Metabolite changes in human U2OS cells right after a 3 h etoposide exposure

U2OS osteosarcoma cells were exposed to 1 µM etoposide for 3 h and harvested straight away, then compared with untreated cells. Etoposide poisons topoisomerase II and produces DNA double-strand breaks, which trigger the DNA damage response. Polar metabolites were measured with a targeted triple quadrupole panel.

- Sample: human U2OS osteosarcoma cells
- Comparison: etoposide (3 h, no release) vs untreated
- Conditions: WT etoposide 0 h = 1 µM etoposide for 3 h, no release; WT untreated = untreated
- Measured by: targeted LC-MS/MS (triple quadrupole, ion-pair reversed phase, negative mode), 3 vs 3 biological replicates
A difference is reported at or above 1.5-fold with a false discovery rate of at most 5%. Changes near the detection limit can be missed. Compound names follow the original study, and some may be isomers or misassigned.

Of 124 compounds compared, 8 were higher and 1 lower in “WT etoposide 0 h” than in “WT untreated”.

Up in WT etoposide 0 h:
- AMP [5.7x, q=3e-05]
- UMP [5x, q=3e-05]
- CMP [4x, q=0.003]
- Dihydroxyacetone phosphate [1.9x, q=0.02]
- 2-Oxoglutaric acid [1.7x, q=0.01]
- dCMP [1.6x, q=0.02]
- Fructose 1,6-bisphosphate [1.6x, q=0.02]
- Phosphoenolpyruvic acid [1.5x, q=0.03]

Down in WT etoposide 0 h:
- Citrulline [13x, q=0.001]

The main rises are in the nucleoside monophosphates AMP, UMP, CMP and dCMP, together with glycolytic intermediates (dihydroxyacetone phosphate, fructose 1,6-bisphosphate, phosphoenolpyruvate) and 2-oxoglutarate. This points to a rapid shift in nucleotide and central carbon metabolism during the drug exposure.